bet-2 BET (Two bromodomains) family protein in Caenorhabditis elegans

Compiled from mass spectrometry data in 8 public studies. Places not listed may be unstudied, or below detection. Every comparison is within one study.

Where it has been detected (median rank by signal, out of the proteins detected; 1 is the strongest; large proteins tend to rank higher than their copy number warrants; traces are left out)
* dauer larva  #1900 of 3100 (1 study)
* young adult  #2900 of 5200 (2 studies, 2300 to 3500)
* whole organism  #3300 of 5300 (1 study)
* whole animal  #3500 of 6000 (1 study)

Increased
* day 6 vs day 0, wild type, in insoluble protein aggregates from Caenorhabditis elegans: quantified only in wt D6 (n=3)
* ufd-3 mutant vs wild type, in whole Caenorhabditis elegans worms: 2-fold (n=3)
* added Hsp16.2 vs no added chaperone, in insoluble fraction of lysate from non-synchronized hsp-17 deletion Caenorhabditis elegans heated at 37 °C: 2.1-fold (n=4)

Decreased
* ncl-1 RNAi vs control RNAi at adult day 2, in whole adult Caenorhabditis elegans worms fed E. coli HT115: 1.6-fold (n=5)

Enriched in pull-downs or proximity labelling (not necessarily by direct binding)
* Sip1 pull-down vs pre-immune serum control, at 37 °C, in antiserum co-immunoprecipitations from lysate of mixed-stage Caenorhabditis elegans worms: quantified only in Sip1 37 °C (n=3)